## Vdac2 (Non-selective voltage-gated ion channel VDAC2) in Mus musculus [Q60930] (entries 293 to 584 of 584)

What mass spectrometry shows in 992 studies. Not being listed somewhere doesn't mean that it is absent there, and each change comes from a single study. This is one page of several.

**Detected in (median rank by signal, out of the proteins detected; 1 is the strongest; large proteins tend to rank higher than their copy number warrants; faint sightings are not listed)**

- feces	#220 of 990 (1 study)
- bone marrow monocytes	#470 of 4100 (1 study)
- rectus femoris muscle	#380 of 2700 (1 study)
- J774A.1 cells (Mus musculus with Mycobacterium smegmatis)	#150 of 430 (1 study)
- back skin	#440 of 3600 (1 study)
- cornea	#240 of 1000 (2 studies, 200 to 270)
- 1-cell embryo	#340 of 2000 (2 studies, 320 to 360)
- muscle satellite cells	#390 of 2700 (1 study)
- small mesenteric artery	#250 of 1100 (1 study)
- mast cells	#620 of 6600 (1 study)
- colon crypt stem cells	#310 of 1600 (1 study)
- iKras PDAC cells	#560 of 5100 (1 study)
- metaphase II oocytes	#320 of 1600 (1 study)
- colon tuft cells	#230 of 830 (1 study)
- NCU10K cells	#480 of 3600 (1 study)
- full-grown oocytes	#460 of 3200 (2 studies, 400 to 520)
- oocytes and preimplantation embryos	#420 of 2600 (1 study)
- hematopoietic stem cells	#320 of 1500 (3 studies, 57 to 340)
- Th2 cells	#690 of 7200 (2 studies, 570 to 820)
- skin	#420 of 2600 (4 studies, 220 to 470)
- femur	#510 of 3700 (2 studies, 370 to 640)
- renal proximal tubule cells	#380 of 2000 (1 study)
- liver	#570 of 4500 (95 studies, middle half 450 to 740)
- cardiac endothelial cells	#400 of 2100 (1 study)
- ileum	#350 of 1600 (3 studies, 250 to 400)
- Th17 cells	#590 of 4600 (2 studies, 180 to 1000)
- Pfa1 embryonic fibroblasts	#380 of 1900 (1 study)
- B16 cells	#660 of 5600 (1 study)
- hepatocellular carcinoma tumor	#300 of 1100 (1 study)
- RIL-175 cells	#390 of 1900 (1 study)
- type II pneumocytes	#360 of 1600 (1 study)
- splenic CD4+ T cells	#380 of 1700 (1 study)
- cornea (Mus musculus with Homo sapiens)	#270 of 830 (1 study)
- kidney cortex	#390 of 1700 (2 studies, 260 to 510)
- spermatogonia	#720 of 5900 (2 studies, 550 to 900)
- visceral adipose tissue	#750 of 6300 (2 studies, 330 to 1200)
- dorsal root ganglion macrophages	#410 of 1900 (1 study)
- aortic arch	#400 of 1700 (3 studies, 110 to 400)
- lens	#540 of 3100 (2 studies, 300 to 780)
- urine	#250 of 640 (3 studies, 220 to 340)
- naive CD4+ T cells	#600 of 3500 (4 studies, 270 to 1300)
- periodontal ligament	#230 of 500 (1 study)
- TtT/GF cells	#480 of 2000 (1 study)
- forepaw	#640 of 3500 (1 study)
- bone marrow inflammatory monocytes	#880 of 6700 (1 study)
- kidney medullary cells	#710 of 4200 (1 study)
- MH22a cells	#870 of 6300 (1 study)
- induced regulatory T cells	#680 of 3800 (1 study)
- ileum (Mus musculus with Schistosoma mansoni)	#370 of 1100 (1 study)
- tendon	#620 of 3000 (2 studies, 350 to 900)
- cecal contents (microbial community with Mus musculus)	#490 of 1800 (1 study)
- subcutaneous adipose tissue	#930 of 6200 (2 studies, 310 to 1500)
- lacrimal gland	#450 of 1500 (1 study)
- NSC-34 cells	#950 of 6300 (1 study)
- intestinal dendritic cells	#300 of 580 (1 study)
- rod photoreceptors	#410 of 1100 (1 study)
- tear fluid	#470 of 1300 (2 studies, 470 to 480)
- saliva	#690 of 2700 (1 study)
- E0771 cells	#1000 of 6000 (1 study)
- spleen T cells	#780 of 3300 (1 study)
- bronchoalveolar lavage fluid	#590 of 1900 (2 studies, 560 to 620)
- midbrain	#1000 of 5100 (1 study)
- synovial fluid	#640 of 2000 (1 study)
- kidney abscess (Mus musculus with Staphylococcus aureus)	#700 of 2100 (1 study)
- bone marrow stromal cells	#440 of 800 (1 study)
- abscess interface (Mus musculus with Staphylococcus aureus)	#790 of 2200 (1 study)
- neocortex	#1300 of 5100 (1 study)
- Paneth cells (Mus musculus with Salmonella enterica)	#1300 of 4600 (1 study)
- blood plasma	#630 of 1100 (1 study)
- hippocampal graft (Homo sapiens with Mus musculus)	#1800 of 7600 (1 study)
- Paneth cells	#1400 of 4600 (1 study)
- cochlea	#780 of 1300 (1 study)
- lens fiber cells	#1100 of 2300 (1 study)
- MPC3 cells	#1200 of 2500 (1 study)
- C2C12 myoblasts	#1100 of 1700 (1 study)
- activated CD4+ T cells	#1800 of 4600 (2 studies, 1600 to 2000)
- mammary xenograft tumor (Homo sapiens with Mus musculus)	#4600 of 8100 (1 study)

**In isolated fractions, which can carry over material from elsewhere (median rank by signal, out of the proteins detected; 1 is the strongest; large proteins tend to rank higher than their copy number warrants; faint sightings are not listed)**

- testis, extracellular vesicles	#3 of 500 (1 study)
- C2C12 cells, nucleus	#15 of 5800 (1 study)
- B16-F10 cells, protein aggregates	#10 of 1400 (1 study)
- GT1-7 cells, mitochondria	#17 of 3400 (1 study)
- prefrontal cortex, synaptic membranes	#16 of 3100 (1 study)
- GT1-7 cells, light organelle pellet	#18 of 3500 (1 study)
- cerebellum, synaptic membranes	#25 of 3000 (1 study)
- hippocampus, synaptic membranes	#28 of 2900 (1 study)
- bone marrow, membranes	#51 of 8500 (1 study)
- striatum, synaptic mitochondria	#18 of 1000 (1 study)
- hippocampus, autophagic vesicles	#26 of 1800 (1 study)
- retina, membranes	#34 of 2600 (2 studies, 11 to 56)
- retina photoreceptor segments, photoreceptor segments	#41 of 3000 (1 study)
- striatum, synaptic membranes	#40 of 2700 (2 studies, 25 to 56)
- brown adipocytes, mitochondria	#45 of 3200 (1 study)
- hippocampus, synaptosomes	#56 of 3900 (6 studies, 32 to 180)
- inferior colliculus, synaptosome-enriched P2 fraction	#62 of 4700 (1 study)
- embryonic stem cells, cell surface	#29 of 1000 (1 study)
- striatum synaptosomes, synaptosomes	#51 of 2500 (1 study)
- kidney, extracted fraction	#51 of 2300 (1 study)
- splenic dendritic cells, intracellular compartment	#44 of 1500 (1 study)
- heart, decellularized extracellular matrix	#61 of 2600 (1 study)
- brain, mitochondria	#58 of 2400 (3 studies, 52 to 77)
- brain, membranes	#77 of 3900 (3 studies, 74 to 110)
- cerebral cortex, synaptosomes	#98 of 6400 (2 studies, 73 to 120)
- cerebral cortex, synaptic membranes	#43 of 1100 (1 study)
- heart, membranes	#82 of 3800 (2 studies, 69 to 94)
- synaptosomes	#68 of 2300 (2 studies, 64 to 71)
- striatum, synaptosomes	#100 of 4300 (2 studies, 45 to 160)
- small intestinal epithelial cells, membranes	#130 of 6400 (1 study)
- brain, synaptosomes	#71 of 1800 (1 study)
- mesothelial cells, membranes	#140 of 6000 (1 study)
- gastrocnemius muscle, soluble fraction	#120 of 4300 (1 study)
- hippocampus, plaque penumbra 1	#34 of 360 (1 study)
- intestinal organoids, mitochondria	#99 of 2700 (1 study)
- spleen, integral membranes	#92 of 2200 (1 study)
- induced regulatory T cells, cell surface	#95 of 2400 (1 study)
- heart, amyloid fibrils	#38 of 310 (1 study)
- RAW264.7 cells, phagosomes	#120 of 2800 (1 study)
- heart, integral membranes	#72 of 1100 (1 study)
- hippocampus, senile plaques	#35 of 250 (1 study)
- 4T1 cells, big extracellular vesicles	#57 of 620 (1 study)
- hippocampus, plaque penumbra 2	#49 of 440 (1 study)
- skeletal muscle, soluble fraction	#130 of 3100 (1 study)
- cerebral cortex, synaptic fraction	#99 of 1700 (1 study)
- brain, synaptoneurosomes	#160 of 4300 (1 study)
- brain, synaptic vesicles	#140 of 3100 (1 study)
- spinal cord, insoluble fraction	#160 of 3800 (1 study)
- intestine, integral membranes	#110 of 1900 (1 study)
- striatum, crude synaptosomes	#74 of 830 (1 study)
- brain and spinal cord, myelin	#170 of 4400 (1 study)
- splenic dendritic cells, plasma membrane	#98 of 1400 (1 study)
- embryonic stem cells, nucleus	#220 of 6700 (1 study)
- tail tendon, soluble fraction	#140 of 2600 (1 study)
- hepatic stellate cells, membranes	#180 of 3900 (1 study)
- heart left ventricle, soluble fraction	#180 of 3800 (1 study)
- cortical neuron soma, soma	#220 of 5800 (1 study)
- kidney, mitochondria	#100 of 1100 (2 studies, 86 to 110)
- neocortex, polysomes	#130 of 2000 (1 study)
- stem cells, chromatin	#200 of 4300 (1 study)
- skeletal muscle, integral membranes	#100 of 1100 (1 study)
- lung, integral membranes	#140 of 2200 (1 study)
- cerebellar neurons, axons	#100 of 1100 (1 study)
- pancreas, extracellular matrix-enriched fraction	#110 of 1200 (1 study)
- brown adipose tissue, mitochondria	#100 of 1100 (7 studies, 83 to 160)
- sciatic nerve, myelin	#100 of 1000 (1 study)
- heart, mitochondria	#95 of 890 (15 studies, middle half 76 to 110)
- forebrain, integral membranes	#140 of 1900 (1 study)
- kidney, integral membranes	#140 of 1700 (1 study)
- cerebral cortex, cytosol	#310 of 8200 (1 study)
- pachytene/diplotene/diakinesis spermatocytes, chromatin	#160 of 2000 (1 study)
- bone marrow-derived macrophages, phagosomes	#160 of 2100 (1 study)
- kidney tubular epithelial cells, mitochondria	#130 of 1400 (1 study)
- embryonic fibroblasts, membranes	#220 of 3700 (1 study)
- striatum, extracellular vesicles	#100 of 790 (1 study)
- cerebral cortex, synaptoneurosomes	#270 of 5500 (2 studies, 100 to 440)
- cortical neurons, axons	#130 of 1100 (1 study)
- hippocampus, FACS-sorted mossy fiber synaptosomes	#180 of 2400 (1 study)
- brain, extracellular vesicles	#150 of 1700 (4 studies, 52 to 300)
- brain, mitochondrial-derived vesicles	#69 of 330 (1 study)
- retina outer nuclear layer, outer nuclear layer	#220 of 3200 (1 study)
- urinary bladder, integral membranes	#180 of 1800 (1 study)
- skeletal muscle, mitochondria	#78 of 340 (3 studies, 56 to 81)
- brain, myelin	#110 of 640 (5 studies, 92 to 120)
- brain, amyloid plaques	#110 of 610 (1 study)
- skeletal muscle, myofibrillar fraction	#150 of 1100 (1 study)
- lung, insoluble fraction	#210 of 2000 (1 study)
- liver, mitochondria	#220 of 1600 (9 studies, middle half 180 to 270)
- neocortex, 80S ribosomes	#260 of 2200 (1 study)
- lung, nuclear extract	#470 of 7400 (1 study)
- skeletal muscle, insoluble fraction	#230 of 1800 (1 study)
- Neuro-2a cells, insoluble fraction	#160 of 800 (1 study)
- cortical neuron neurites, neurites	#390 of 4500 (1 study)
- pancreas, soluble fraction	#360 of 4000 (1 study)
- iKras PDAC cells, OOPS organic phase	#300 of 2600 (1 study)
- embryonic fibroblasts, chromatin gradient fraction 2	#260 of 1900 (1 study)
- gonadal white adipocytes, culture medium	#520 of 6900 (1 study)
- E0771 LM2 cells, plasma membrane	#370 of 3300 (1 study)
- embryonic fibroblasts, chromatin gradient fraction 4	#280 of 1900 (1 study)
- tail tendon, high salt/SDS extract	#220 of 1100 (1 study)
- J774 macrophages, light membranes	#370 of 3100 (1 study)
- liver, membranes	#390 of 3500 (1 study)
- adipocytes, extracellular vesicles	#280 of 1800 (1 study)
- lung, extracellular vesicles	#360 of 2600 (1 study)
- placenta, extracellular vesicles	#240 of 1200 (1 study)
- embryonic stem cells, ribosome pellet	#190 of 730 (1 study)
- Neuro-2a cells, soluble fraction	#270 of 1300 (1 study)
- kidney, nuclear extract	#670 of 7200 (1 study)
- embryonic fibroblasts, chromatin gradient fraction 3	#260 of 990 (1 study)
- macrophages, ribosomes	#320 of 1400 (1 study)
- bone marrow-derived dendritic cells, phagosomes	#410 of 2300 (1 study)
- dental epithelium, nucleus	#390 of 2000 (1 study)
- liver, nuclear extract	#780 of 6500 (1 study)
- brain, pericentric heterochromatin	#530 of 2800 (1 study)
- primary hepatocytes, insoluble fraction	#480 of 2200 (1 study)
- skeletal muscle, cytosol	#390 of 1500 (1 study)
- liver, cytoplasm	#830 of 6600 (1 study)
- hippocampus, cytosol	#920 of 7800 (1 study)
- embryonic stem cells, cytosol	#600 of 3300 (1 study)
- primary myoblasts, cytoplasm	#660 of 3800 (1 study)
- small intestinal epithelial cells, cytosol	#770 of 4900 (1 study)
- iKras PDAC cells, RNA-bound proteins (OOPS interface)	#520 of 2200 (1 study)
- brain, nucleus	#650 of 3100 (1 study)
- pluripotent stem cells, chromatin	#890 of 5600 (1 study)
- embryonic stem cells, mitotic chromosomes	#690 of 3100 (1 study)
- T-cell blasts, T-cell immunological synaptosomes	#730 of 3300 (1 study)
- cortical neurons, membranes	#560 of 1900 (1 study)
- embryonic stem cells, nuclear extract	#820 of 3800 (1 study)
- C2C12 cells, cytoplasm	#1100 of 6900 (1 study)
- frontal cortex, synaptosomes	#740 of 3000 (1 study)
- T-cell blasts, exosomes	#910 of 3500 (1 study)
- dermal microvascular endothelial cells, extracellular vesicles	#930 of 3300 (1 study)
- MH-S cells, extracellular vesicles	#1100 of 4300 (1 study)

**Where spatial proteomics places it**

- mitochondrion	cortical neurons, E14TG2a cells, RAW264.7 cells

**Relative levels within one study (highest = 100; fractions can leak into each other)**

- blastocyst 100, morula 57, 4-cell embryo 51, 2-cell embryo 50, down to germinal vesicle oocytes 42
- podocytes 100, mesangial cells 64, glomerular endothelial cells 47
- brain 100, kidney 74, liver 41
- intestinal villus 100, intestinal smooth muscle 59, intestinal crypt (Paneth cell-enriched) 34
- kidney 100, lung 40, spleen 15, thymus 14
- brain 100, kidney 72, liver 35
- heart 100, stomach 85, brain 83, skeletal muscle 60, down to small intestine 5
- dorsal spinal cord 100, dorsal root ganglion 36, sciatic nerve 35, paw skin 22
- fractions of 4T1 cells: motile vesicles 100, blebbisomes 49, 2800 g pellet 36, large extracellular vesicles 8, down to small extracellular vesicles 1

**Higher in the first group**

- brain of C57BL/6J mice; 4 weeks vs 1 week of age: 2.6× (n=9)
- cultured mouse cells with mutant ZNG1 vs cultured mouse cells with wild-type ZNG1; ZNG1 mutant vs wild type, both with Beng50: 1.5× (n=4)
- mouse embryonic fibroblasts and early iPSC colonies during reprogramming with Yamanaka factors; CYLD-deficient vs wild-type, day 3 of reprogramming: 2× (n=3)
- mouse embryonic fibroblasts and early iPSC colonies during reprogramming with Yamanaka factors; CYLD-deficient vs wild-type, day 4 of reprogramming: 1.7× (n=3)
- ultrapure mitochondria isolated from hearts of 17-week-old mice; Ssbp1 knockout vs control: 1.7× (n=5)
- hearts of C57BL/6J mice; Ant1 knockout vs wild type: 1.9× (n=3)
- neutrophils differentiated from mouse Hoxb8 cells for 4 days vs mouse Hoxb8 cell-derived progenitors, before differentiation; day 4 neutrophils vs day 0 progenitors, control cells: 1.8× (n=3)
- kidney of C57BL/6J mice; 4 weeks vs 1 week of age: 2× (n=10)
- liver of LAP-tTA/tetO-MYC mice; MYC-driven hepatocellular carcinoma (MYC on) vs normal liver (MYC off): 3.3× (n=9)
- liver of mice; liver-specific Lonp1 knockout vs wild type: 2.4× (n=3)
- cultured primary mouse mast cells; IgE and IL-33 vs untreated: 1.9× (n=4)
- cultured primary mouse mast cells; IgE, IL-4 and IL-33 vs untreated: 1.6× (n=4)
- mouse embryonic fibroblast (MEF) cells; osmotic stress (sucrose 450 mosm/L, 24 h) vs control medium, both mock transfected: 1.5× (n=5)
- allograft tumors of mouse melanoma cells grown in C57BL/6 mice; Ndufs4 knockout vs non-targeting control: 1.5× (n=4)
- oocyte-like cells (mini-oocytes) induced in culture from mouse embryonic stem cells vs fully grown oocytes collected from ovaries of mice; 4F mini-oocytes (day 21) vs in vivo fully grown oocytes: 2.7× (n=3)
- oocyte-like cells (mini-oocytes) induced in culture from mouse embryonic stem cells vs fully grown oocytes collected from ovaries of mice; 8F mini-oocytes (day 21) vs in vivo fully grown oocytes: 1.9× (n=3)
- primary hepatocytes isolated from liver of adult male C57BL/6NTac mice and 2D-cultured vs liver of adult male C57BL/6NTac mice; 24 h 2D culture of primary hepatocytes vs whole liver: 5.5× (n=8)
- laser-microdissected type I fibers of soleus and tibialis anterior muscle from mice; homozygous R349P desmin knock-in vs wild type, type I fibers: 1.5× (n=3)
- sorted male germ cells from mouse testis; early diplotene vs late pachytene spermatocytes: 1.6× (n=3)
- subcutaneous white adipose tissue of male C57BL/6J mice; cold (5 °C) vs thermoneutral (30 °C), 3 weeks: 1.9× (n=5)

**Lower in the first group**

- conditioned medium of lethally irradiated mouse 3T3-J2 fibroblast feeder cells; low-quality vs standard-quality feeder layer, medium at 6 h: quantified only in SQ 6 h (n=3)
- adipocyte-derived extracellular vesicles from epididymal white adipose tissue of male C57BL/6J mice, isolated by size-exclusion chromatography; obese vs lean mice, SEC-isolated AdEVs: 2.5× (n=4)
- B cells purified from lymph nodes of adult C57BL/6 mice; anti-IgM + IL-4 (40 h) vs naive: 1.6× (n=3)
- single pre-implantation mouse embryos; CPT1 inhibitor vs none, both under mTOR inhibitor for 5 days: 1.7× (n=4)
- naive CD4 T cells sorted from lymph nodes of mice; Cct8 knockout vs wild type, resting: 1.9× (n=3)
- EpCAM+ colonic epithelial cells sorted from distal colon of C57BL/6 mice; wild-type C. rodentium-attached cells (6 dpi) vs uninfected: 1.4× (n=3)
- in vitro activated cytotoxic T lymphocytes from mouse, maintained in IL-2; Usp30 knockout vs wild type, IL-2 maintained: 2.6× (n=4)
- in vitro activated cytotoxic T lymphocytes from mouse, maintained in IL-2; Usp30 knockout vs wild type, both restimulated with anti-CD3 for 4.5 h: 2.6× (n=4)
- in vitro activated cytotoxic T lymphocytes from mouse, maintained in IL-2; Usp30 knockout vs wild type, both restimulated with anti-CD3 for 4.5 h plus cycloheximide: 2.9× (n=4)
- ribosome-associated proteins enriched by RAPIDASH from mouse E14 embryonic stem cells vs ribosome-containing sucrose cushion pellet from mouse E14 embryonic stem cells; RAPIDASH eluate vs sucrose cushion pellet: 2.1× (n=3)
- mouse EPP2 pancreatic cancer cells with doxycycline-induced Cas9; Elp3 knockout vs control, both DMSO: 1.6× (n=5)
- NP-40 soluble fraction of left ventricles of 14-17 week old mice; Rbm20 P635L knock-in vs wild type: 1.6× (n=6)
- NP-40 soluble fraction of left ventricles of 14-17 week old mice; Rbm20 R636Q knock-in vs wild type: 1.7× (n=6)
- kidney of adult mice; unilateral ureteral obstruction vs sham operation: 1.9× (n=5)
- mouse NIH-3T3 fibroblasts; valinomycin vs vehicle: 4.7× (n=3)
- right ventricle of mice; Pkp2 conditional knockout vs control: 1.5× (n=5)
- sperm from the cauda epididymis of 8-week-old male mice; Tmem232 knockout vs wild type: 1.7× (n=3)
- superior mesenteric artery of 14-week-old mice; smooth muscle-specific LRP1 knockout vs wild type: 2.2× (n=4)
- tears of adult female mice; corneal abrasion (18 h) vs basal, in Pax6+/+ mice: 1.6× (n=5)
- testes of adult mice; Mov10l1 conditional knockout vs littermate control: 1.7× (n=5)

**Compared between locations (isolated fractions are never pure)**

- Mus musculus 4T1 cells; big EVs vs small EVs: quantified only in big EVs (n=3)
- extracellular vesicles from mouse 4T1 breast cancer cells; MoVes vs small EVs: 290× higher (n=3)
- extracellular vesicles from mouse 4T1 breast cancer cells; MoVes vs large EVs: 11× higher (n=3)
- Mus musculus; isolated brain endothelial cells vs full brain tissue: 1.6× higher (n=4)
- Mus musculus; GFP-positive interneurons vs GFP-negative cells, both sham: 2.3× lower (n=6)
- Mus musculus; dorsal spinal cord vs dorsal root ganglia: 2.8× higher (n=6)
- FACS-sorted cells from mouse embryonic stem cell-derived gastruloids; RFP-positive vs reporter-negative cells: 1.5× higher (n=3)
- Mus musculus mitochondria; heart vs brown adipose tissue: 2× higher (n=5)
- laser-capture microdissected regions of mouse small intestine; crypt region (Paneth cell-enriched) vs villi: 3× lower (n=3)
- laser-capture microdissected regions of mouse small intestine; crypt region (Paneth cell-enriched) vs smooth muscle: 1.7× lower (n=3)
- Mus musculus; kidney vs brain: 1.4× lower (n=2)
- Mus musculus nuclear extract; kidney vs liver, ZT7: 3.4× higher (n=3)
- Mus musculus nuclear extract; kidney vs liver, ZT10: 3.3× higher (n=3)
- Mus musculus; Lgr5-high cells vs Lgr5-low cells: 1.5× lower (n=12)
- Mus musculus mitochondria; liver vs heart: 2.4× lower (n=5)
- Mus musculus; liver vs kidney: 1.4× lower (n=4)
- Mus musculus; liver vs brain: 2.4× lower (n=2)
- Mus musculus; liver vs brain: 2.9× lower (n=2)
- Mus musculus; lung vs kidney: 2.9× lower (n=3)
- Mus musculus nuclear extract; lung vs liver, ZT7: 5× higher (n=3)
- Mus musculus nuclear extract; lung vs liver, ZT10: 2.2× higher (n=3)
- Mus musculus; sorted mast cells vs total peritoneal exudate cells: 1.9× higher (n=6)
- Mus musculus; podocytes vs endothelial cells: 2× higher (n=5)
- Mus musculus; outer nuclear layer vs photoreceptor segments, in control mice: 6.8× lower (n=6)
- Mus musculus; epithelial cell-enriched fraction vs whole jejunum tissue: 1.8× higher (n=9)
- Mus musculus T-cell blasts; TIS vs parental cell lysate: 2.5× lower (n=3)
- Mus musculus T-cell blasts; exosomes vs parental cell lysate: 5.9× lower (n=3)
- Mus musculus T-cell blasts; TIS vs parental cell lysate: 2× lower (n=3)
- Mus musculus T-cell blasts; exosomes vs parental cell lysate: 3.3× lower (n=3)

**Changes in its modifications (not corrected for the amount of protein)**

- S116 phosphorylation (Q60930): ULK1/ULK2 double knockout mouse embryonic fibroblasts; HBSS starvation (1 h) vs fed DMEM, in ULK1-re-expressing cells: 1.5× higher (n=5)
- S116 phosphorylation (Q60930): quiescent primary lung fibroblasts from mice, grown to confluence in culture; 32 °C vs 37 °C, both in 350 mOsm/l medium: 1.8× lower (n=2)
- Y74 phosphotyrosine (Q60930): mouse NMuMG mammary epithelial cells stably expressing the indicated construct; Fgfr2 lacking exon 18 vs full-length Fgfr2: 2.4× higher (n=3)